**Phenylalanylphenylalanine**

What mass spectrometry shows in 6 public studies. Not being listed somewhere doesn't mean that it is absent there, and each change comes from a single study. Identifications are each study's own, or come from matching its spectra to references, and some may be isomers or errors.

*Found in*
- blood plasma (Homo sapiens): 3 studies
- blood serum (Homo sapiens): 2 studies
- saliva (Homo sapiens): 1 study
- HT-1080 cells (Homo sapiens): 1 study